== DENND10, DENN domain-containing protein 10 in Homo sapiens [Q8TCE6] ==

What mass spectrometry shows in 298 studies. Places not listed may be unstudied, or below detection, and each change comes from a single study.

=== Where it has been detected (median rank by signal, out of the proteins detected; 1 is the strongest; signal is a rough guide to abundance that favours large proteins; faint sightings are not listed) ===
lung microvascular endothelial cells | rank 680 of 4600 (1 study)
intermediate monocytes | rank 1000 of 4100 (1 study)
LM2 cells | rank 1600 of 7400 (1 study)
colorectal tumor | rank 2200 of 10000 (1 study)
skeletal muscle myotubes | rank 1400 of 3300 (1 study)
bronchoalveolar lavage fluid | rank 1700 of 4600 (1 study)
dermal microvascular endothelial cells | rank 2100 of 6500 (1 study)
MFM223 and MDA-MB-231 cells | rank 2200 of 6900 (1 study)
OCI-AML3 cells | rank 1700 of 4300 (1 study)
synovial membrane | rank 2200 of 7000 (1 study)
MV4-11 cells | rank 2300 of 7000 (4 studies, 1900 to 5000)
fibroblasts (Homo sapiens with Murine respirovirus) | rank 2400 of 7300 (1 study)
leukemic stem/progenitor cells | rank 2500 of 7800 (1 study)
cervical squamous cell carcinoma cells | rank 2300 of 6300 (1 study)
dermal fibroblasts | rank 2200 of 5800 (6 studies, 1500 to 2800)
renal proximal tubular epithelial cells | rank 2600 of 7500 (1 study)
ovarian clear cell carcinoma cells | rank 2400 of 6100 (1 study)
renal proximal tubular epithelial cells (Homo sapiens with BK polyomavirus) | rank 2600 of 7500 (1 study)
aortic smooth muscle cells | rank 2200 of 5300 (1 study)
trophectoderm-like cells | rank 2800 of 8600 (1 study)
blood neutrophils | rank 1900 of 4000 (6 studies, 1700 to 2400)
urothelial cells (Homo sapiens with BK polyomavirus) | rank 2700 of 7500 (1 study)
HaCaT cells (Homo sapiens with Human alphaherpesvirus 1) | rank 2300 of 5800 (1 study)
urothelial cells | rank 2700 of 7500 (1 study)
fibroblasts | rank 2600 of 7000 (2 studies, 2500 to 2800)
cardiac endothelial cells | rank 2900 of 8400 (1 study)
brain | rank 2500 of 6300 (1 study)
head and neck squamous cell carcinoma tumor | rank 3000 of 9200 (1 study)
articular chondrocytes | rank 2700 of 7200 (1 study)
lung endothelial cells | rank 3000 of 8500 (1 study)
Kasumi-1 cells | rank 2100 of 4200 (1 study)
melanoma | rank 2800 of 7400 (2 studies)
blood outgrowth endothelial cells | rank 3100 of 8300 (1 study)
THP-1 cells | rank 2700 of 6200 (4 studies, 960 to 3900)
lung tumor | rank 2800 of 6800 (2 studies, 2600 to 3000)
hTERT RPE-1 cells | rank 3000 of 7800 (2 studies, 2700 to 3400)
OV81.2 cells | rank 2900 of 7200 (1 study)
A549 cells (Homo sapiens with Influenza A virus) | rank 3200 of 8600 (3 studies, 2100 to 4200)
pleura | rank 2500 of 5500 (1 study)
iPSC-derived macrophages | rank 2900 of 7200 (2 studies, 2600 to 3300)
mobilized peripheral blood CD34+ cells | rank 3100 of 8300 (1 study)
fibroblasts (Homo sapiens with human cytomegalovirus) | rank 2800 of 6600 (1 study)
LS174T cells | rank 2700 of 6000 (1 study)
carotid atherosclerotic plaque | rank 2300 of 4400 (1 study)
liver endothelial cells | rank 3200 of 8400 (1 study)
kidney endothelial cells | rank 3200 of 8500 (1 study)
A549 cells | rank 3000 of 7300 (16 studies, middle half 2400 to 3300)
myotubes | rank 2400 of 4800 (1 study)
brain endothelial cells | rank 3200 of 8500 (1 study)
iPSC-derived neuronal cells | rank 3100 of 7600 (1 study)
endothelial colony forming cells | rank 3200 of 8300 (1 study)
kidney | rank 2300 of 4200 (2 studies, 2200 to 2300)
Huh7 cells (Homo sapiens with MERS coronavirus) | rank 2900 of 6900 (1 study)
hESC-derived organoids | rank 3000 of 7200 (1 study)
pericytes | rank 2900 of 6500 (1 study)
SNU-423 cells | rank 2900 of 6600 (1 study)
osteoblasts | rank 3000 of 7100 (1 study)
aortic endothelial cells | rank 3300 of 8600 (1 study)
kidney tubular epithelial cells | rank 3500 of 9200 (1 study)
HUVEC | rank 3300 of 8500 (3 studies, 2900 to 5200)
cholangiocytes | rank 3100 of 7500 (1 study)
U2OS cells | rank 3200 of 8000 (4 studies, 2500 to 6800)
esophagus | rank 2800 of 5900 (2 studies, 2700 to 2900)
temporal cortex | rank 2500 of 4800 (2 studies, 2500 to 2600)
white matter | rank 2700 of 5200 (2 studies, 1900 to 3500)
NCI-H292 cells | rank 2900 of 6000 (1 study)
KM12SM cells | rank 3000 of 6700 (1 study)
frontal cortex | rank 2700 of 5300 (2 studies, 2500 to 3000)
mesangial cells | rank 3100 of 6800 (1 study)
Jurkat cells | rank 3300 of 7500 (5 studies, 2600 to 4900)
mature monocyte-derived dendritic cells | rank 2300 of 3800 (1 study)
adrenal gland | rank 3100 of 6900 (2 studies, 2600 to 3700)
HFFF-TERT fibroblasts (Homo sapiens with Human betaherpesvirus 5) | rank 3200 of 7000 (2 studies, 3100 to 3200)
TIG-3 cells | rank 3100 of 6700 (1 study)
MCF-7 cells | rank 3200 of 6900 (9 studies, middle half 3000 to 3800)
double-positive cells | rank 2900 of 5800 (1 study)
keratinocytes | rank 2700 of 4900 (1 study)
glioma stem cells | rank 3500 of 8500 (2 studies, 3500 to 3600)
SW480 cells | rank 3300 of 7400 (4 studies, 2800 to 5400)
lung | rank 3300 of 7300 (4 studies, 2500 to 3900)
BJ-5ta cells | rank 3100 of 6400 (1 study)
MRC-5 cells (Homo sapiens with Simian adenovirus Y25 with Severe acute respiratory syndrome coronavirus 2) | rank 3000 of 5900 (1 study)
dentate gyrus | rank 2700 of 4900 (1 study)
low-grade serous ovarian carcinoma cell lines | rank 2900 of 5500 (1 study)
exocrine pancreas parenchyma | rank 3000 of 5900 (1 study)
monocyte-derived mature dendritic cells (Homo sapiens with Human alphaherpesvirus 2) | rank 2400 of 3900 (1 study)
peripheral blood leukemia cells | rank 3000 of 5600 (1 study)
monocyte-derived mature dendritic cells (Homo sapiens with Human alphaherpesvirus 1) | rank 2500 of 3900 (1 study)
HFFF-TERT fibroblasts | rank 3300 of 6900 (2 studies, 2800 to 3800)
mature monocyte-derived dendritic cells (Homo sapiens with human herpesvirus 2) | rank 2400 of 3800 (1 study)
olfactory bulb | rank 2300 of 3300 (1 study)
endothelial cells | rank 2600 of 4300 (1 study)
pluripotent stem cells | rank 3000 of 5600 (1 study)
A2780 cells | rank 3500 of 7600 (2 studies, 2600 to 4400)
KM12C cells | rank 3300 of 6800 (1 study)
NCI-H2030 cells | rank 3200 of 6200 (1 study)
mature monocyte-derived dendritic cells (Homo sapiens with human herpesvirus 1) | rank 2500 of 3800 (1 study)
HFFF-TERT fibroblasts (Homo sapiens with Vaccinia virus) | rank 3400 of 6900 (2 studies, 2900 to 3800)
SK-N-BE(2) cells | rank 3500 of 7600 (1 study)
monocyte-derived mature dendritic cells | rank 2500 of 3900 (1 study)
iPSC-derived neural cells | rank 3700 of 8300 (1 study)
pericytes (Homo sapiens with Human immunodeficiency virus 1 with Severe acute respiratory syndrome coronavirus 2) | rank 3300 of 6500 (1 study)
iPSC-derived cortical neurons | rank 3000 of 5500 (2 studies, 2200 to 3800)
vertebra bone marrow | rank 3000 of 5400 (1 study)
neurons | rank 3100 of 5800 (1 study)
prostate cancer cells | rank 4000 of 9600 (1 study)
placenta barrier model | rank 3400 of 7000 (1 study)
breast tumor | rank 3400 of 6700 (1 study)
SUM159PT cells | rank 3300 of 6400 (1 study)
BT-549 cells | rank 3500 of 7200 (2 studies, 3300 to 3700)
liver | rank 3000 of 5200 (8 studies, middle half 2900 to 3100)
pancreatic islets | rank 3400 of 6900 (1 study)
MDA-MB-231 cells | rank 3500 of 7000 (9 studies, middle half 3300 to 3900)
HFFF-TERT fibroblasts (Homo sapiens with human cytomegalovirus) | rank 3100 of 5800 (1 study)
Huh7 cells (Homo sapiens with SARS coronavirus) | rank 3300 of 6500 (1 study)
substantia nigra | rank 3000 of 5200 (1 study)
1321N1 cells | rank 4300 of 11000 (1 study)
MRC-5 cells | rank 3200 of 5900 (1 study)
Panc-1 cells | rank 3500 of 7200 (4 studies, 2600 to 3800)
lymphoma cell lines | rank 4000 of 9100 (1 study)
pericytes (Homo sapiens with Severe acute respiratory syndrome coronavirus 2) | rank 3400 of 6500 (1 study)
umbilical vein endothelial cells | rank 3200 of 5900 (2 studies, 2900 to 3500)
iPSC-derived microglia | rank 3500 of 6700 (2 studies, 3000 to 3900)
U937 cells | rank 3500 of 6800 (2 studies, 3200 to 3800)
telencephalic organoids | rank 3300 of 5900 (1 study)
Caco-2 cells | rank 3600 of 7100 (2 studies, 3500 to 3700)
A549 cells (Homo sapiens with Simian adenovirus Y25 with Severe acute respiratory syndrome coronavirus 2) | rank 3400 of 6400 (1 study)
coronary artery smooth muscle cells | rank 2700 of 3800 (1 study)
Caco-2 cells (Homo sapiens with Severe acute respiratory syndrome coronavirus 2) | rank 3700 of 7400 (1 study)
neural progenitor cells | rank 3500 of 6500 (2 studies, 2800 to 4200)
induced neurons | rank 3800 of 7600 (3 studies, 3200 to 4900)
prefrontal cortex | rank 4000 of 8500 (1 study)
ARPE-19 cells | rank 3500 of 6600 (2 studies, 2800 to 4300)
U1 cells (Homo sapiens with Human immunodeficiency virus 1) | rank 3500 of 6400 (1 study)
T47D cells | rank 3500 of 6400 (2 studies)
CD4+CCR6+ T cells | rank 3100 of 5000 (1 study)
THP-1 macrophages | rank 3300 of 5600 (4 studies, 1400 to 4700)
anterior lens capsule | rank 3200 of 5500 (1 study)
MDA-MB-468 cells | rank 4600 of 11000 (1 study)
Hep3B2.1-7 cells | rank 3600 of 6600 (1 study)
induced pluripotent stem cells | rank 3900 of 7800 (6 studies, 3000 to 4600)
skin | rank 3100 of 4800 (3 studies, 2800 to 3200)
iPSC-derived astrocytes (Homo sapiens with JC polyomavirus) | rank 3900 of 7600 (1 study)
ovarian tumor | rank 4200 of 8900 (1 study)
HAP1 cells | rank 3900 of 7800 (2 studies, 3700 to 4100)
HaCaT cells | rank 3900 of 7700 (2 studies, 2300 to 5500)
hippocampal graft (Homo sapiens with Mus musculus) | rank 3900 of 7600 (1 study)
left ventricle | rank 3700 of 6700 (2 studies, 3500 to 3800)
Huh7 cells | rank 3800 of 7400 (6 studies, 2700 to 5200)
intestinal organoid monolayers (Homo sapiens with microbial community) | rank 3600 of 6300 (1 study)
MIA PaCa-2 cells | rank 3700 of 6800 (3 studies, 2700 to 3800)
LS180 cells | rank 4700 of 11000 (1 study)
HEK293T cells | rank 4100 of 8300 (8 studies, middle half 3900 to 4300)
HepG2 cells | rank 4100 of 8200 (9 studies, middle half 3700 to 4400)
HCCLM3 cells | rank 3400 of 5800 (1 study)
HCT116 cells | rank 3900 of 7700 (4 studies, 3000 to 4200)
T24 cells | rank 3400 of 5700 (1 study)
iPSC-derived endothelial cells | rank 3700 of 6700 (1 study)
HT-1080 cells | rank 4200 of 8500 (2 studies, 4000 to 4300)
right atrium | rank 3300 of 5200 (2 studies, 2900 to 3600)
luminal progenitor cells | rank 3400 of 5800 (1 study)
AC16 cells | rank 3600 of 6500 (2 studies, 3600 to 3700)
CD34+ hematopoietic stem/progenitor cells | rank 3800 of 7000 (1 study)
exocrine pancreas | rank 3700 of 6700 (1 study)
bone marrow mesenchymal stem cells | rank 3800 of 7100 (1 study)
DLD-1 cells | rank 4400 of 9300 (2 studies, 2800 to 5900)
monocyte-derived macrophages | rank 3500 of 5900 (3 studies, 2900 to 3700)
H441 cells | rank 4100 of 7700 (2 studies, 3800 to 4300)
Calu-3 cells (Homo sapiens with Severe acute respiratory syndrome coronavirus 2) | rank 4000 of 7400 (2 studies, 3600 to 4400)
fibroblasts (Homo sapiens with Human betaherpesvirus 5) | rank 3800 of 6900 (1 study)
colon | rank 3500 of 5600 (2 studies, 2300 to 4700)
myocardium | rank 3600 of 6000 (1 study)
pancreas | rank 3700 of 6200 (1 study)
granulosa cells | rank 3600 of 5700 (1 study)
NIH:OVCAR-3 cells | rank 3300 of 4900 (1 study)
mesenchymal stem cells | rank 4100 of 7500 (1 study)
PSN1 cells | rank 4500 of 8900 (1 study)
giant cell tumor of bone cells | rank 4000 of 7000 (1 study)
A549 cells (Homo sapiens with Human adenovirus C serotype 5) | rank 3600 of 5600 (1 study)
SK-MEL-2 cells | rank 3900 of 6600 (1 study)
osteosarcoma cells | rank 4000 of 7100 (1 study)
GSC456 glioblastoma stem cells | rank 4000 of 7000 (1 study)
ES-2 cells | rank 3400 of 4800 (1 study)
HEK293 cells | rank 4400 of 8100 (11 studies, middle half 4100 to 4500)
colon cancer cells | rank 3800 of 6100 (1 study)
pancreatic stroma | rank 3600 of 5300 (1 study)
A375 cells | rank 4100 of 7100 (2 studies, 4000 to 4200)
SW1463 cells | rank 4600 of 8600 (1 study)
OPM-2 cells | rank 4400 of 8100 (1 study)
SH-SY5Y cells | rank 4800 of 9400 (4 studies, 4100 to 5200)
kidney cortex | rank 3900 of 6200 (1 study)
PC-3 cells | rank 4800 of 9000 (1 study)
T-REx-293 cells | rank 4800 of 8900 (1 study)
SK-MEL-28 cells | rank 5300 of 11000 (1 study)
K029A cells | rank 4100 of 6300 (1 study)
OV231 cells | rank 4400 of 7200 (1 study)
transplanted colon organoids | rank 4300 of 6700 (1 study)
medulloblastoma | rank 4400 of 7200 (1 study)
MCF10A cells | rank 4800 of 8400 (2 studies, 3600 to 5900)
iPSC-derived cardiomyocytes | rank 4300 of 6500 (3 studies, 1500 to 4900)
HT-29 cells | rank 5100 of 9100 (3 studies, 4300 to 5300)
MAST109 cells | rank 5000 of 8700 (1 study)
MEL202 R625G-DEG cells | rank 4800 of 7900 (1 study)
Merkel cell carcinoma xenograft tumor (Homo sapiens with Mus musculus) | rank 5500 of 11000 (1 study)
HMy2.C1R cells | rank 4700 of 7700 (1 study)
HMC3 cells | rank 4800 of 8100 (2 studies, 4100 to 5500)
patient-derived tumoroids | rank 4400 of 6600 (1 study)
thoracic aorta | rank 4500 of 6800 (1 study)
Mast97 cells | rank 5100 of 8700 (1 study)
THP-1 macrophages (Homo sapiens with Vaccinia virus) | rank 4700 of 7200 (1 study)
pancreatic cancer cells | rank 4400 of 6300 (1 study)
SNU-C5 cells (Homo sapiens with Escherichia coli) | rank 5300 of 9100 (1 study)
OVCAR-3 cells | rank 5200 of 8700 (2 studies, 3900 to 6400)
293T cells (Homo sapiens with Severe acute respiratory syndrome coronavirus 2) | rank 4900 of 7600 (1 study)
SNU-C5 cells | rank 5000 of 8000 (1 study)
293T cells | rank 4900 of 7600 (1 study)
K562 cells | rank 4900 of 7300 (6 studies, 3400 to 5300)
breast | rank 4900 of 7300 (1 study)
Calu-3 cells | rank 4900 of 7400 (1 study)
KCNR cells | rank 5400 of 8700 (1 study)
LP-1 cells | rank 5300 of 8100 (1 study)
Huh7 cells (Homo sapiens with Severe acute respiratory syndrome coronavirus 2) | rank 5100 of 7600 (1 study)
colon organoids | rank 5100 of 7500 (1 study)
SW620 cells | rank 5500 of 7900 (1 study)

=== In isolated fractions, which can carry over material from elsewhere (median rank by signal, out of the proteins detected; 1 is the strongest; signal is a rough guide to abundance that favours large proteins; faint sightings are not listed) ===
brain white matter, myelin | rank 640 of 4600 (1 study)
A549 cells, late endosomes (Homo sapiens with Influenza A virus) | rank 1800 of 7200 (1 study)
A549 cells, early endosomes (Homo sapiens with Influenza A virus) | rank 2000 of 7400 (1 study)

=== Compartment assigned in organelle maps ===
plasma membrane (UniProt gives late endosome) | A549 cells

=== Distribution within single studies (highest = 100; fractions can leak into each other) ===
kidney cancer cell lines 100, pleura cancer cell lines 94, thyroid cancer cells 94, liver cancer cell lines 71, down to upper aerodigestive tract cancer cell lines 39
HCC1569 cells 100, SK-BR-3 cells 76, MCF7 cells 68, LCC2 cells 67, down to HCC1187 cells 57
Kasumi-10 cells 100, DND-41 cells 90, ALL-SIL cells 89, PEER cells 88, down to NALM-6 cells 25
HuH-1 cells 100, HuH-6 cells 98, PLC/PRF/5 cells 91, SNU-387 cells 80, down to Hep3B cells 39
HuH-1 cells 100, Huh-6 cells 98, PLC/PRF/5 cells 91, SNU-387 cells 79, down to Hep3B cells 39
NOMO-1 cells 100, MOLM-16 cells 42, K562 cells 29

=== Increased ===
human Calu-3 cells; SARS-CoV-2 infection (24 h) vs mock: 1.5× (n=3)
human HEK293T cells; NDUFB10 knockout vs wild type: 1.7× (n=3)
CD34-positive hematopoietic stem cells from mobilized peripheral blood of healthy donors, expanded in vitro; 14 days on 2D polystyrene vs day 0: 1.8× (n=4)
CD34-positive hematopoietic stem cells from mobilized peripheral blood of healthy donors, expanded in vitro; 14 days on 3D PDMS scaffolds vs day 0: 1.8× (n=4)
human MDA-MB-231 breast cancer cells; palbociclib (7 days) vs DMSO, in serum-containing medium: 1.6× (n=2)
human MDA-MB-231 breast cancer cells; palbociclib (7 days) vs DMSO, serum-free medium for the last 24 h: 1.4× (n=3)
human ReNcell neural stem cells differentiated into neurons; day 18 vs day 0 of neuronal induction, 3D culture: 1.5× (n=2)
human SH-SY5Y neuroblastoma cells; FT671 vs DMSO, undifferentiated: 2.6× (n=3)
human SH-SY5Y neuroblastoma cells; differentiation for 10 days vs undifferentiated, wild type: 1.8× (n=3)

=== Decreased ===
primary B cells isolated from human peripheral blood and cultured; EBV infection (2 days) vs uninfected: 1.6× (n=3)
primary B cells isolated from human peripheral blood and cultured; EBV infection (4 days) vs uninfected: 1.6× (n=3)
primary B cells isolated from human peripheral blood and cultured; EBV infection (7 days) vs uninfected: 1.8× (n=3)
human HCT-116 colon cancer cells; CB039 (24 h) vs DMSO: 1.5× (n=4)
human HCT116 cells; indisulam (24 h) vs DMSO: 1.6× (n=6)
lysosomes purified from human HEK293T cells; LYSET knockout vs wild type: 2.8× (n=3)
human HMC3 microglial cells; narciclasine (24 h) vs DMSO: 1.5× (n=3)
H9 human embryonic stem cells differentiating into induced neurons by NGN2 induction; day 1 vs day 0 of neuronal differentiation: 1.3× (n=2)
H9 human embryonic stem cells differentiating into induced neurons by NGN2 induction; day 2 vs day 0 of neuronal differentiation: 1.5× (n=2)
H9 human embryonic stem cells differentiating into induced neurons by NGN2 induction; day 4 vs day 0 of neuronal differentiation: 1.6× (n=2)
H9 human embryonic stem cells differentiating into induced neurons by NGN2 induction; day 6 vs day 0 of neuronal differentiation: 1.6× (n=2); this study has 3 more such comparisons
human induced pluripotent stem cells 201B7 vs human dermal fibroblasts HDF1388 in culture; iPSC 201B7 vs parental dermal fibroblasts: 2.1× (n=3)
human Ff-I01 iPSCs differentiated into hepatocyte-like cells in 2D culture; day 7 of differentiation vs day 0 iPSCs: 1.9× (n=3)
human Ff-I01 iPSCs differentiated into hepatocyte-like cells in 2D culture; day 9 of differentiation vs day 0 iPSCs: 1.4× (n=3)
human Ff-I01 iPSCs differentiated into hepatocyte-like cells in 2D culture; day 11 of differentiation vs day 0 iPSCs: 1.7× (n=3)
human Ff-I01 iPSCs differentiated into hepatocyte-like cells in 2D culture; day 13 of differentiation vs day 0 iPSCs: 1.4× (n=3)
early-stage non-small cell lung cancer tumours; large cell neuroendocrine carcinoma vs adenocarcinoma: 1.3× (n=10)

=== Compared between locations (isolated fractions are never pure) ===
Homo sapiens CD4+ T cells; nucleus vs cytosol, resting cells: 4.6× lower (n=3)
Homo sapiens CD4+ T cells; membrane/organelle fraction vs cytosol, resting cells: 2.9× lower (n=3)
Homo sapiens; HUVECs vs iPSCs: 2.1× higher (n=3)